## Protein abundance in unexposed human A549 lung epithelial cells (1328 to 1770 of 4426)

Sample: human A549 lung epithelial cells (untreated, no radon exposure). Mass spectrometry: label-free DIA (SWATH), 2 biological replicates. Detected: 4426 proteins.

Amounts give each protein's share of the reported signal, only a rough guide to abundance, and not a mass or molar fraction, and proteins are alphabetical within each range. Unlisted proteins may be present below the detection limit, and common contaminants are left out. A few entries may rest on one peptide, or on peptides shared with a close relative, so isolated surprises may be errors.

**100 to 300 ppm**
• ATP-binding cassette sub-family C member 3 (ABCC3) [O15438]
• Peroxisomal acyl-coenzyme A oxidase 1 (ACOX1) [Q15067]
• N(4)-(beta-N-acetylglucosaminyl)-L-asparaginase (AGA) [P20933]
• Acylglycerol kinase, mitochondrial (AGK) [Q53H12]
• Guanidino acid hydrolase, mitochondrial (AGMAT) [Q9BSE5]
• Succinate-semialdehyde dehydrogenase, mitochondrial (ALDH5A1) [P51649]
• Acidic leucine-rich nuclear phosphoprotein 32 family member E (ANP32E) [Q9BTT0]
• Annexin A11 (ANXA11) [P50995]
• Arylsulfatase A (ARSA) [P15289]
• Bcl-2-associated transcription factor 1 (BCLAF1) [Q9NYF8]
• UPF0598 protein C8orf82 (C8orf82) [Q6P1X6]
• Caveolin-1 (CAV1) [Q03135]
• Coiled-coil domain-containing protein 124 (CCDC124) [Q96CT7]
• CDP-diacylglycerol--inositol 3-phosphatidyltransferase (CDIPT) [O14735]
• Choline/ethanolaminephosphotransferase 1 (CEPT1) [Q9Y6K0]
• Chromodomain-helicase-DNA-binding protein 4 (CHD4) [Q14839]
• 2',3'-cyclic-nucleotide 3'-phosphodiesterase (CNP) [P09543]
• Copine-3 (CPNE3) [O75131]
• Cysteine and glycine-rich protein 1 (CSRP1) [P21291]
• Drebrin (DBN1) [Q16643]
• Discoidin, CUB and LCCL domain-containing protein 2 (DCBLD2) [Q96PD2]
• ATP-dependent RNA helicase DDX19A (DDX19A/DDX19B) [Q9NUU7]
• Eukaryotic translation initiation factor 1A, X-chromosomal (EIF1AX/EIF1AY) [P47813]
• Eukaryotic translation initiation factor 3 subunit M (EIF3M) [Q7L2H7]
• Eukaryotic translation initiation factor 4H (EIF4H) [Q15056]
• Elongator complex protein 3 (ELP3) [Q9H9T3]
• Gamma-enolase (ENO2) [P09104]
• Protein FAM162A (FAM162A) [Q96A26]
• Flap endonuclease 1 (FEN1) [P39748]
• COP9 signalosome complex subunit 1 (GPS1) [Q13098]
• Very-long-chain (3R)-3-hydroxyacyl-CoA dehydratase 3 (HACD3) [Q9P035]
• HLA class I histocompatibility antigen, B alpha chain (HLA-B/HLA-H/HLA-A/…) [P01889]
• High mobility group protein B1 (HMGB1/HMGB2/HMGB1P1) [P09429]
• Heparan sulfate 2-O-sulfotransferase 1 (HS2ST1) [Q7LGA3]
• KRR1 small subunit processome component homolog (KRR1) [Q13601]
• Kinectin (KTN1) [Q86UP2]
• Dolichyl-diphosphooligosaccharide--protein glycosyltransferase subunit MAGT1 (MAGT1) [Q9H0U3]
• Mitochondrial antiviral-signaling protein (MAVS) [Q7Z434]
• Calcium uptake protein 1, mitochondrial (MICU1) [Q9BPX6]
• Large ribosomal subunit protein uL22m (MRPL22) [Q9NWU5]
• Large ribosomal subunit protein mL46 (MRPL46) [Q9H2W6]
• Large ribosomal subunit protein mL50 (MRPL50) [Q8N5N7]
• Small ribosomal subunit protein uS15m (MRPS15) [P82914]
• Small ribosomal subunit protein mS23 (MRPS23) [Q9Y3D9]
• Exosome RNA helicase MTR4 (MTREX) [P42285]
• Metaxin-2 (MTX2) [O75431]
• MYG1 exonuclease (MYG1) [Q9HB07]
• NADH dehydrogenase [ubiquinone] 1 beta subcomplex subunit 8, mitochondrial (NDUFB8) [O95169]
• Nuclear factor NF-kappa-B p105 subunit (NFKB1) [P19838]
• Nucleolar protein 10 (NOL10) [Q9BSC4]
• NSFL1 cofactor p47 (NSFL1C) [Q9UNZ2]
• Protein PBDC1 (PBDC1) [Q9BVG4]
• Pescadillo homolog (PES1) [O00541]
• Serine/threonine-protein phosphatase PGAM5, mitochondrial (PGAM5) [Q96HS1]
• Pyridoxine-5'-phosphate oxidase (PNPO) [Q9NVS9]
• GDP-fucose protein O-fucosyltransferase 1 (POFUT1) [Q9H488]
• Polyglutamine-binding protein 1 (PQBP1) [O60828]
• Protein PRRC1 (PRRC1) [Q96M27]
• 26S proteasome non-ATPase regulatory subunit 13 (PSMD13) [Q9UNM6]
• Poliovirus receptor (PVR) [P15151]
• Sulfhydryl oxidase 2 (QSOX2) [Q6ZRP7]
• Ras-related protein Rab-13 (RAB13) [P51153]
• RRP15-like protein (RRP15) [Q9Y3B9]
• Reticulon-4 (RTN4) [Q9NQC3]
• Scaffold attachment factor B2 (SAFB2) [Q14151]
• Scavenger receptor class B member 1 (SCARB1) [Q8WTV0]
• Serine dehydratase-like (SDSL) [Q96GA7]
• Protein SEC13 homolog (SEC13) [P55735]
• Methanethiol oxidase (SELENBP1) [Q13228]
• SH3 domain-binding glutamic acid-rich-like protein 3 (SH3BGRL3) [Q9H299]
• Double-stranded RNA-binding protein Staufen homolog 1 (STAU1) [O95793]
• TAR DNA-binding protein 43 (TARDBP) [Q13148]
• Deoxyribonuclease TATDN1 (TATDN1) [Q6P1N9]
• Mitochondrial import inner membrane translocase subunit TIM44 (TIMM44) [O43615]
• Transmembrane 9 superfamily member 2 (TM9SF2) [Q99805]
• Calcium load-activated calcium channel (TMCO1) [Q9UM00]
• Trafficking protein particle complex subunit 3 (TRAPPC3) [O43617]
• Pre-rRNA-processing protein TSR1 homolog (TSR1) [Q2NL82]
• Ubiquitin carboxyl-terminal hydrolase 9X (USP9X) [Q93008]
• U3 small nucleolar RNA-associated protein 4 homolog (UTP4) [Q969X6]

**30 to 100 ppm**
• ATP-binding cassette sub-family F member 1 (ABCF1) [Q8NE71]
• Acetyl-CoA acetyltransferase, cytosolic (ACAT2) [Q9BWD1]
• Lysosomal acid phosphatase (ACP2) [P11117]
• Aminoacylase-1 (ACY1) [Q03154]
• Disintegrin and metalloproteinase domain-containing protein 10 (ADAM10) [O14672]
• Alpha-adducin (ADD1) [P35611]
• Alcohol dehydrogenase class-3 (ADH5) [P11766]
• ADP-dependent glucokinase (ADPGK) [Q9BRR6]
• Adenylosuccinate synthetase isozyme 2 (ADSS2) [P30520]
• Mitochondrial inner membrane m-AAA protease component AFG3L2 (AFG3L2) [Q9Y4W6]
• AH receptor-interacting protein (AIP) [O00170]
• Adenylate kinase isoenzyme 1 (AK1) [P00568]
• Aflatoxin B1 aldehyde reductase member 2 (AKR7A2) [O43488]
• Delta-1-pyrroline-5-carboxylate dehydrogenase, mitochondrial (ALDH4A1) [P30038]
• Methylmalonate-semialdehyde/malonate-semialdehyde dehydrogenase [acylating], mitochondrial (ALDH6A1) [Q02252]
• 4-trimethylaminobutyraldehyde dehydrogenase (ALDH9A1) [P49189]
• tRNA endonuclease ANKZF1 (ANKZF1) [Q9H8Y5]
• Annexin A6 (ANXA6) [P08133]
• AP-2 complex subunit alpha-1 (AP2A1) [O95782]
• Amyloid-beta precursor protein (APP) [P05067]
• Rho guanine nucleotide exchange factor 1 (ARHGEF1) [Q92888]
• ADP-ribosylation factor-like protein 2 (ARL2) [P36404]
• Armadillo repeat-containing protein 1 (ARMC1) [Q9NVT9]
• Armadillo repeat-containing X-linked protein 3 (ARMCX3) [Q9UH62]
• Actin-related protein 2/3 complex subunit 5 (ARPC5) [O15511]
• Actin-related protein 2/3 complex subunit 5-like protein (ARPC5L) [Q9BPX5]
• Acid ceramidase (ASAH1) [Q13510]
• Atlastin-3 (ATL3) [Q6DD88]
• V-type proton ATPase subunit H (ATP6V1H) [Q9UI12]
• BRISC and BRCA1-A complex member 2 (BABAM2) [Q9NXR7]
• BPTF-associated chromatin complex component 1 (BACC1) [Q8IXM2]
• Branched-chain-amino-acid aminotransferase, mitochondrial (BCAT2) [O15382]
• BH3-interacting domain death agonist (BID) [P55957]
• Protein BUD31 homolog (BUD31) [P41223]
• eIF5-mimic protein 2 (BZW1) [Q7L1Q6]
• Cell adhesion molecule 1 (CADM1) [Q9BY67]
• Macrophage-capping protein (CAPG) [P40121]
• Cell division cycle and apoptosis regulator protein 1 (CCAR1) [Q8IX12]
• CD63 antigen (CD63) [P08962]
• CCAAT/enhancer-binding protein beta (CEBPB) [P17676]
• CUGBP Elav-like family member 1 (CELF1) [Q92879]
• Centromere protein V (CENPV) [Q7Z7K6]
• MICOS complex subunit MIC19 (CHCHD3) [Q9NX63]
• Charged multivesicular body protein 5 (CHMP5) [Q9NZZ3]
• Anamorsin (CIAPIN1) [Q6FI81]
• Chloride intracellular channel protein 4 (CLIC4) [Q9Y696]
• Putative lipid scramblase CLPTM1 (CLPTM1) [O96005]
• Lipid scramblase CLPTM1L (CLPTM1L) [Q96KA5]
• N-acylneuraminate cytidylyltransferase (CMAS) [Q8NFW8]
• Cytochrome c oxidase assembly factor 3 homolog, mitochondrial (COA3) [Q9Y2R0]
• Cytochrome c oxidase assembly factor 6 homolog (COA6) [Q5JTJ3]
• COP9 signalosome complex subunit 2 (COPS2) [P61201]
• Coatomer subunit zeta-1 (COPZ1) [P61923]
• 2-methoxy-6-polyprenyl-1,4-benzoquinol methylase, mitochondrial (COQ5) [Q5HYK3]
• Atypical kinase COQ8B, mitochondrial (COQ8B) [Q96D53]
• Copine-1 (CPNE1) [Q99829]
• Cleavage and polyadenylation specificity factor subunit 1 (CPSF1) [Q10570]
• Cleavage and polyadenylation specificity factor subunit 3 (CPSF3) [Q9UKF6]
• Cysteine-rich protein 2 (CRIP2) [P52943]
• Cold shock domain-containing protein E1 (CSDE1) [O75534]
• Casein kinase II subunit alpha' (CSNK2A2) [P19784]
• Cleavage stimulation factor subunit 1 (CSTF1) [Q05048]
• C-terminal-binding protein 2 (CTBP2) [P56545]
• Catenin beta-1 (CTNNB1) [P35222]
• Beta-catenin-like protein 1 (CTNNBL1) [Q8WYA6]
• Dipeptidyl peptidase 1 (CTSC) [P53634]
• Cathepsin Z (CTSZ) [Q9UBR2]
• Cytochrome b5 (CYB5A) [P00167]
• Small ribosomal subunit protein mS29 (DAP3) [P51398]
• dCTP pyrophosphatase 1 (DCTPP1) [Q9H773]
• DDRGK domain-containing protein 1 (DDRGK1) [Q96HY6]
• Probable ATP-dependent RNA helicase DDX23 (DDX23) [Q9BUQ8]
• ATP-dependent RNA helicase DDX24 (DDX24) [Q9GZR7]
• Probable ATP-dependent RNA helicase DDX47 (DDX47) [Q9H0S4]
• ATP-dependent RNA helicase DDX50 (DDX50) [Q9BQ39]
• Probable ATP-dependent RNA helicase DDX52 (DDX52) [Q9Y2R4]
• Density-regulated protein (DENR) [O43583]
• Derlin-2 (DERL2) [Q9GZP9]
• Probable ATP-dependent RNA helicase DHX37 (DHX37) [Q8IY37]
• Exosome complex exonuclease RRP44 (DIS3) [Q9Y2L1]
• DnaJ homolog subfamily A member 2 (DNAJA2) [O60884]
• Deoxyribonuclease-2-alpha (DNASE2) [O00115]
• Dynamin-2 (DNM2/DNM3) [P50570]
• Dolichol-phosphate mannosyltransferase subunit 1 (DPM1) [O60762]
• Developmentally-regulated GTP-binding protein 1 (DRG1) [Q9Y295]
• Desmoplakin (DSP) [P15924]
• Thymidylate kinase (DTYMK) [P23919]
• Cytoplasmic dynein 1 light intermediate chain 2 (DYNC1LI2) [O43237]
• Nondiscriminating glutamyl-tRNA synthetase EARS2, mitochondrial (EARS2) [Q5JPH6]
• Enhancer of mRNA-decapping protein 4 (EDC4) [Q6P2E9]
• Endothelial differentiation-related factor 1 (EDF1) [O60869]
• Eukaryotic translation elongation factor 1 epsilon-1 (EEF1E1) [O43324]
• Eukaryotic translation initiation factor 2A (EIF2A) [Q9BY44]
• Interferon-induced, double-stranded RNA-activated protein kinase (EIF2AK2) [P19525]
• Eukaryotic translation initiation factor 2 subunit 2 (EIF2S2) [P20042]
• Eukaryotic translation initiation factor 2 subunit 3B (EIF2S3B) [Q2VIR3]
• ELAV-like protein 1 (ELAVL1) [Q15717]
• ER membrane protein complex subunit 2 (EMC2) [Q15006]
• ER membrane protein complex subunit 6 (EMC6) [Q9BV81]
• Ephrin type-A receptor 2 (EPHA2/EPHA3/EPHA8/…) [P29317]
• Endoplasmic reticulum metallopeptidase 1 (ERMP1) [Q7Z2K6]
• Extended synaptotagmin-2 (ESYT2) [A0FGR8]
• Acyl-CoA (8-3)-desaturase (FADS1) [O60427]
• Protein NOXP20 (FAM114A1) [Q8IWE2]
• Constitutive coactivator of PPAR-gamma-like protein 1 (FAM120A) [Q9NZB2]
• Protein FAM98A (FAM98A) [Q8NCA5]
• Fibroblast growth factor 2 (FGF2) [P09038]
• Peptidyl-prolyl cis-trans isomerase FKBP10 (FKBP10) [Q96AY3]
• Ras GTPase-activating protein-binding protein 2 (G3BP2) [Q9UN86]
• Polypeptide N-acetylgalactosaminyltransferase 2 (GALNT2) [Q10471]
• Guanidinoacetate N-methyltransferase (GAMT) [Q14353]
• Lysosomal acid glucosylceramidase (GBA1) [P04062]
• Gem-associated protein 5 (GEMIN5) [Q8TEQ6]
• Guanine nucleotide-binding protein subunit alpha-14 (GNA14/GNA11) [O95837]
• Guanine nucleotide-binding protein G(I)/G(S)/G(O) subunit gamma-12 (GNG12) [Q9UBI6]
• Glucosamine-6-phosphate deaminase 1 (GNPDA1/GNPDA2) [P46926]
• Vesicle transport protein GOT1B (GOLT1B) [Q9Y3E0]
• Golgi reassembly-stacking protein 2 (GORASP2) [Q9H8Y8]
• GPI-anchor transamidase component GPAA1 (GPAA1) [O43292]
• Glypican-1 (GPC1) [P35052]
• Glutamate-rich WD repeat-containing protein 1 (GRWD1) [Q9BQ67]
• General transcription factor II-I (GTF2I) [P78347]
• Glycogenin-1 (GYG1) [P46976]
• Glycogen [starch] synthase, muscle (GYS1) [P13807]
• Histone H1.10 (H1-10) [Q92522]
• Histidine--tRNA ligase, cytoplasmic (HARS1/HARS2) [P12081]
• Haloacid dehalogenase-like hydrolase domain-containing 5 (HDHD5) [Q9BXW7]
• HEAT repeat-containing protein 1 (HEATR1) [Q9H583]
• Beta-hexosaminidase subunit alpha (HEXA) [P06865]
• Hepatocyte growth factor-regulated tyrosine kinase substrate (HGS) [O14964]
• 3-hydroxyisobutyrate dehydrogenase, mitochondrial (HIBADH) [P31937]
• 3-hydroxyisobutyryl-CoA hydrolase, mitochondrial (HIBCH) [Q6NVY1]
• Huntingtin-interacting protein 1 (HIP1) [O00291]
• High mobility group protein B3 (HMGB3) [O15347]
• Heme oxygenase 2 (HMOX2) [P30519]
• 15-hydroxyprostaglandin dehydrogenase [NAD(+)] (HPGD) [P15428]
• Heat shock protein HSP 90-alpha A2 (HSP90AA2P) [Q14568]
• Heat shock 70 kDa protein 4L (HSPA4L) [O95757]
• 17S U2 SnRNP complex component HTATSF1 (HTATSF1) [O43719]
• Serine protease HTRA2, mitochondrial (HTRA2) [O43464]
• Insulin-like growth factor 2 mRNA-binding protein 3 (IGF2BP3) [O00425]
• Immunity-related GTPase family Q protein (IRGQ) [Q8WZA9]
• Integrin alpha-6 (ITGA6) [P23229]
• Inositol 1,4,5-trisphosphate-gated calcium channel ITPR3 (ITPR3) [Q14573]
• Jupiter microtubule associated homolog 2 (JPT2) [Q9H910]
• Kinase D-interacting substrate of 220 kDa (KIDINS220) [Q9ULH0]
• Kinesin heavy chain isoform 5C (KIF5C/KIF5B/KIF5A) [O60282]
• Laminin subunit beta-1 (LAMB1) [P07942]
• Lysosome-associated membrane glycoprotein 1 (LAMP1) [P11279]
• Ragulator complex protein LAMTOR5 (LAMTOR5) [O43504]
• La-related protein 1B (LARP1B/LARP1) [Q659C4]
• Lipid droplet-associated hydrolase (LDAH) [Q9H6V9]
• U6 snRNA-associated Sm-like protein LSm4 (LSM4) [Q9Y4Z0]
• Lanosterol synthase (LSS) [P48449]
• Dual specificity mitogen-activated protein kinase kinase 2 (MAP2K2/MAP2K1) [P36507]
• DNA replication licensing factor MCM6 (MCM6) [Q14566]
• Malignant T-cell-amplified sequence 1 (MCTS1) [Q9ULC4]
• Male-enhanced antigen 1 (MEA1) [Q16626]
• Methionine aminopeptidase 1 (METAP1) [P53582]
• Mitochondrial fission factor (MFF) [Q9GZY8]
• Mitofusin-2 (MFN2) [O95140]
• MMS19 nucleotide excision repair protein homolog (MMS19) [Q96T76]
• Mannosyl-oligosaccharide glucosidase (MOGS) [Q13724]
• MRG/MORF4L-binding protein (MRGBP) [Q9NV56]
• Large ribosomal subunit protein bL17m (MRPL17) [Q9NRX2]
• Large ribosomal subunit protein uL18m (MRPL18) [Q9H0U6]
• Large ribosomal subunit protein uL23m (MRPL23) [Q16540]
• Large ribosomal subunit protein mL37 (MRPL37) [Q9BZE1]
• Large ribosomal subunit protein mL44 (MRPL44) [Q9H9J2]
• Large ribosomal subunit protein mL53 (MRPL53) [Q96EL3]
• Large ribosomal subunit protein mL62 (MRPL58) [Q14197]
• Small ribosomal subunit protein uS12m (MRPS12) [O15235]
• Small ribosomal subunit protein bS16m (MRPS16) [Q9Y3D3]
• Small ribosomal subunit protein mS40 (MRPS18B) [Q9Y676]
• Small ribosomal subunit protein mS33 (MRPS33) [Q9Y291]
• Small ribosomal subunit protein mS34 (MRPS34) [P82930]
• Small ribosomal subunit protein uS7m (MRPS7) [Q9Y2R9]
• DNA mismatch repair protein Msh2 (MSH2) [P43246]
• DNA mismatch repair protein Msh6 (MSH6) [P52701]
• Metaxin-1 (MTX1) [Q13505]
• Myeloid-associated differentiation marker (MYADM) [Q96S97]
• Myelin expression factor 2 (MYEF2) [Q9P2K5]
• N-alpha-acetyltransferase 15, NatA auxiliary subunit (NAA15) [Q9BXJ9]
• N-alpha-acetyltransferase 20 (NAA20) [P61599]
• N-alpha-acetyltransferase 25, NatB auxiliary subunit (NAA25) [Q14CX7]
• N-acetylneuraminate-9-phosphate synthase (NANS) [Q9NR45]
• Nucleosome assembly protein 1-like 4 (NAP1L4) [Q99733]
• Nck-associated protein 1 (NCKAP1) [Q9Y2A7]
• BOS complex subunit NCLN (NCLN) [Q969V3]
• NADH dehydrogenase [ubiquinone] 1 alpha subcomplex subunit 11 (NDUFA11) [Q86Y39]
• Cytochrome c oxidase subunit NDUFA4 (NDUFA4) [O00483]
• Na(+)/H(+) exchange regulatory cofactor NHE-RF1 (NHERF1) [O14745]
• NHL repeat-containing protein 2 (NHLRC2) [Q8NBF2]
• Deaminated glutathione amidase (NIT1) [Q86X76]
• RNA-binding protein NOB1 (NOB1) [Q9ULX3]
• Nucleolar complex protein 4 homolog (NOC4L) [Q9BVI4]
• BOS complex subunit NOMO1 (NOMO1/NOMO2/NOMO3) [Q15155]
• Nucleolar protein 9 (NOP9) [Q86U38]
• Nuclear protein localization protein 4 homolog (NPLOC4) [Q8TAT6]
• Neuropilin-1 (NRP1) [O14786]
• Ribosome biogenesis protein NSA2 homolog (NSA2) [O95478]
• Cytosolic Fe-S cluster assembly factor NUBP2 (NUBP2) [Q9Y5Y2]
• Nucleobindin-2 (NUCB2) [P80303]
• Protein numb homolog (NUMB) [P49757]
• Nuclear pore complex protein Nup153 (NUP153) [P49790]
• Nuclear pore complex protein Nup214 (NUP214) [P35658]
• Nucleoporin NUP35 (NUP35) [Q8NFH5]
• Nuclear pore complex protein Nup88 (NUP88) [Q99567]
• Obg-like ATPase 1 (OLA1) [Q9NTK5]
• Dynamin-like GTPase OPA1, mitochondrial (OPA1) [O60313]
• Oligosaccharyltransferase complex subunit OSTC (OSTC) [Q9NRP0]
• Prolyl 4-hydroxylase subunit alpha-1 (P4HA1) [P13674]
• Polyadenylate-binding protein 1-like (PABPC1L) [Q4VXU2]
• Protein kinase C and casein kinase substrate in neurons protein 2 (PACSIN2) [Q9UNF0]
• RNA polymerase II-associated factor 1 homolog (PAF1) [Q8N7H5]
• Palladin (PALLD) [Q8WX93]
• Bifunctional 3'-phosphoadenosine 5'-phosphosulfate synthase 2 (PAPSS2) [O95340]
• PRKC apoptosis WT1 regulator protein (PAWR) [Q96IZ0]
• Protein PAXX (PAXX) [Q9BUH6]
• Protein RRP5 homolog (PDCD11) [Q14690]
• Programmed cell death protein 2-like (PDCD2L) [Q9BRP1]
• Programmed cell death protein 6 (PDCD6) [O75340]
• 2',5'-phosphodiesterase 12 (PDE12) [Q6L8Q7]
• Peflin (PEF1) [Q9UBV8]
• Proline-, glutamic acid- and leucine-rich protein 1 (PELP1) [Q8IZL8]
• Prefoldin subunit 1 (PFDN1) [O60925]
• ATP-dependent 6-phosphofructokinase, muscle type (PFKM) [P08237]
• Phosphoglucomutase-1 (PGM1) [P36871]
• Glucose 1,6-bisphosphate synthase (PGM2L1) [Q6PCE3]
• PHD finger-like domain-containing protein 5A (PHF5A) [Q7RTV0]
• Phosphatidylinositol 4-kinase type 2-alpha (PI4K2A) [Q9BTU6]
• GPI-anchor transamidase component PIGS (PIGS) [Q96S52]
• Type 1 phosphatidylinositol 4,5-bisphosphate 4-phosphatase (PIP4P1) [Q86T03]
• Pirin (PIR) [O00625]
• Phospholipase A-2-activating protein (PLAA) [Q9Y263]
• Procollagen-lysine,2-oxoglutarate 5-dioxygenase 1 (PLOD1) [Q02809]
• Pyridoxal phosphate homeostasis protein (PLPBP) [O94903]
• Phosphomannomutase 2 (PMM2) [O15305]
• Pinin (PNN) [Q9H307]
• Suppressor of SWI4 1 homolog (PPAN) [Q9NQ55]
• Peptidyl-prolyl cis-trans isomerase G (PPIG) [Q13427]
• Protein phosphatase methylesterase 1 (PPME1) [Q9Y570]
• Serine/threonine-protein phosphatase 2A catalytic subunit beta isoform (PPP2CB/PPP2CA) [P62714]
• cAMP-dependent protein kinase type I-alpha regulatory subunit (PRKAR1A) [P10644]
• cAMP-dependent protein kinase type II-alpha regulatory subunit (PRKAR2A) [P13861]
• Protein kinase C alpha type (PRKCA) [P17252]
• U4/U6 small nuclear ribonucleoprotein Prp3 (PRPF3) [O43395]
• U4/U6 small nuclear ribonucleoprotein Prp31 (PRPF31) [Q8WWY3]
• Pre-mRNA-splicing factor 38A (PRPF38A) [Q8NAV1]
• Peroxiredoxin-like 2A (PRXL2A) [Q9BRX8]
• Proteasome subunit beta type-5 (PSMB5) [P28074]
• 26S proteasome non-ATPase regulatory subunit 12 (PSMD12) [O00232]
• Polypyrimidine tract-binding protein 2 (PTBP2) [Q9UKA9]
• Prostaglandin reductase 2 (PTGR2) [Q8N8N7]
• Prothymosin alpha (PTMA) [P06454]
• Putative peptidyl-tRNA hydrolase PTRHD1 (PTRHD1) [Q6GMV3]
• Periodic tryptophan protein 1 homolog (PWP1) [Q13610]
• Pyrroline-5-carboxylate reductase 2 (PYCR2) [Q96C36]
• Glycogen phosphorylase, muscle form (PYGM) [P11217]
• Queuosine 5'-phosphate N-glycosylase/hydrolase (QNG1) [Q5T6V5]
• Queuine tRNA-ribosyltransferase catalytic subunit 1 (QTRT1) [Q9BXR0]
• Ras-related protein Rab-21 (RAB21) [Q9UL25]
• Ras-related protein Rab-33B (RAB33B) [Q9H082]
• Ras-related protein Rab-8A (RAB8A) [P61006]
• Ras-related protein Rab-8B (RAB8B) [Q92930]
• DNA repair protein RAD50 (RAD50) [Q92878]
• Ras-related protein Ral-A (RALA/RALB) [P11233]
• Ran GTPase-activating protein 1 (RANGAP1) [P46060]
• Histone-binding protein RBBP4 (RBBP4) [Q09028]
• Serine hydrolase RBBP9 (RBBP9) [O75884]
• RNA-binding protein 28 (RBM28) [Q9NW13]
• RNA-binding protein 47 (RBM47) [A0AV96]
• RNA-binding protein 8A (RBM8A) [Q9Y5S9]
• ATP-dependent DNA helicase Q1 (RECQL) [P46063]
• Mitochondrial Rho GTPase 2 (RHOT2) [Q8IXI1]
• mRNA cap guanine-N(7) methyltransferase (RNMT) [O43148]
• RNA-binding protein RO60 (RO60) [P10155]
• Rho-associated protein kinase 2 (ROCK2) [O75116]
• Replication protein A 70 kDa DNA-binding subunit (RPA1) [P27694]
• Ribosomal protein eL22-like (RPL22L1) [Q6P5R6]
• Large ribosomal subunit protein eL28 (RPL28) [P46779]
• Ribosomal protein S6 kinase alpha-3 (RPS6KA3) [P51812]
• Ras-related protein R-Ras (RRAS) [P10301]
• Ribosome biogenesis regulatory protein homolog (RRS1) [Q15050]
• Probable ribosome biogenesis protein RLP24 (RSL24D1) [Q9UHA3]
• RUS family member 1 (RUSF1) [Q96GQ5]
• U4/U6.U5 tri-snRNP-associated protein 1 (SART1) [O43290]
• Ribosome maturation protein SBDS (SBDS) [Q9Y3A5]
• Secretory carrier-associated membrane protein 2 (SCAMP2) [O15127]
• Sec1 family domain-containing protein 1 (SCFD1) [Q8WVM8]
• Protein scribble homolog (SCRIB) [Q14160]
• Protein sel-1 homolog 1 (SEL1L) [Q9UBV2]
• Selenide, water dikinase 1 (SEPHS1) [P49903]
• Septin-6 (SEPTIN6/SEPTIN8/SEPTIN11) [Q14141]
• Splicing factor 3A subunit 2 (SF3A2) [Q15428]
• 14-3-3 protein sigma (SFN) [P31947]
• Endophilin-A2 (SH3GL1/SH3GL2) [Q99961]
• Electrogenic aspartate/glutamate antiporter SLC25A12, mitochondrial (SLC25A12) [O75746]
• Proton-coupled zinc antiporter SLC30A1 (SLC30A1) [Q9Y6M5]
• SWI/SNF complex subunit SMARCC2 (SMARCC2) [Q8TAQ2]
• SWI/SNF-related matrix-associated actin-dependent regulator of chromatin subfamily E member 1 (SMARCE1) [Q969G3]
• Spermine synthase (SMS) [P52788]
• WD40 repeat-containing protein SMU1 (SMU1) [Q2TAY7]
• U2 small nuclear ribonucleoprotein B'' (SNRPB2) [P08579]
• U1 small nuclear ribonucleoprotein C (SNRPC) [P09234]
• SNW domain-containing protein 1 (SNW1) [Q13573]
• Sorting nexin-1 (SNX1) [Q13596]
• Sorting nexin-12 (SNX12) [Q9UMY4]
• Sorting nexin-5 (SNX5) [Q9Y5X3]
• Spermatogenesis-associated protein 20 (SPATA20) [Q8TB22]
• Serine palmitoyltransferase 1 (SPTLC1) [O15269]
• Sorcin (SRI) [P30626]
• Signal recognition particle subunit SRP54 (SRP54) [P61011]
• Signal recognition particle receptor subunit beta (SRPRB) [Q9Y5M8]
• Serine/arginine-rich splicing factor 9 (SRSF9) [Q13242]
• Translocon-associated protein subunit alpha (SSR1) [P43307]
• Translocon-associated protein subunit gamma (SSR3) [Q9UNL2]
• STAM-binding protein (STAMBP) [O95630]
• Stromal interaction molecule 1 (STIM1) [Q13586]
• Striatin (STRN) [O43815]
• Transcription elongation factor SPT4 (SUPT4H1) [P63272]
• Translational activator of cytochrome c oxidase 1 (TACO1) [Q9BSH4]
• Threonine--tRNA ligase, mitochondrial (TARS2) [Q9BW92]
• Treacle protein (TCOF1) [Q13428]
• Transforming growth factor-beta-induced protein ig-h3 (TGFBI) [Q15582]
• THO complex subunit 1 (THOC1) [Q96FV9]
• Mitochondrial import inner membrane translocase subunit Tim8 A (TIMM8A) [O60220]
• Tight junction protein 1 (TJP1) [Q07157]
• Triokinase/FMN cyclase (TKFC) [Q3LXA3]
• Transmembrane emp24 domain-containing protein 2 (TMED2) [Q15363]
• Porimin (TMEM123) [Q8N131]
• Transmembrane protein 33 (TMEM33) [P57088]
• Transmembrane protein 41A (TMEM41A) [Q96HV5]
• Transmembrane protein 65 (TMEM65) [Q6PI78]
• Sigma intracellular receptor 2 (TMEM97) [Q5BJF2]
• Protein disulfide-isomerase TMX3 (TMX3) [Q96JJ7]
• 182 kDa tankyrase-1-binding protein (TNKS1BP1) [Q9C0C2]
• Transportin-3 (TNPO3) [Q9Y5L0]
• Tumor protein D54 (TPD52L2) [O43399]
• Tropomyosin alpha-1 chain (TPM1) [P09493]
• E3 ubiquitin-protein ligase TRIM34 (TRIM34/SPINK5) [Q9BYJ4]
• tRNA (adenine(58)-N(1))-methyltransferase catalytic subunit TRMT61A (TRMT61A) [Q96FX7]
• Translin-associated protein X (TSNAX) [Q99598]
• Tetraspanin-4 (TSPAN4) [O14817]
• Translocator protein (TSPO) [P30536]
• Tubulin gamma-1 chain (TUBG1/TUBG2) [P23258]
• Twinfilin-1 (TWF1) [Q12792]
• U2 snRNP-associated SURP motif-containing protein (U2SURP) [O15042]
• Ubiquitin-like modifier-activating enzyme 6 (UBA6) [A0AVT1]
• Ubiquitin-conjugating enzyme E2 Z (UBE2Z) [Q9H832]
• E3 ubiquitin-protein ligase UBR4 (UBR4) [Q5T4S7]
• Ubiquitin-fold modifier 1 (UFM1) [P61960]
• Uridine 5'-monophosphate synthase (UMPS) [P11172]
• Protein unc-45 homolog A (UNC45A) [Q9H3U1]
• Ubiquitin carboxyl-terminal hydrolase 39 (USP39) [Q53GS9]
• Protein VAC14 homolog (VAC14) [Q08AM6]
• Vesicle-associated membrane protein 3 (VAMP3) [Q15836]
• WASH complex subunit 3 (WASHC3) [Q9Y3C0]
• WD repeat and FYVE domain-containing protein 1 (WDFY1) [Q8IWB7]
• WD repeat-containing protein 46 (WDR46) [O15213]
• Protein YIPF4 (YIPF4) [Q9BSR8]
• Zinc finger CCCH domain-containing protein 15 (ZC3H15) [Q8WU90]
• BUB3-interacting and GLEBS motif-containing protein ZNF207 (ZNF207) [O43670]